# Villin-2 (LOC107921145), Gossypium hirsutum

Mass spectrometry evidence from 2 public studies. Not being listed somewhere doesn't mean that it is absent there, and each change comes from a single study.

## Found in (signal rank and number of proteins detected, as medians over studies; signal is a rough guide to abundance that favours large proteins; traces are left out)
- mature pollen: rank 93 of 4400 (1 study)
- pollen: rank 120 of 810 (1 study)
- pollen, binucleate microspore stage: rank 440 of 4500 (1 study)
- pollen, tetrad stage: rank 1900 of 4400 (1 study)
- pollen, uninucleate microspore stage: rank 2100 of 4400 (1 study)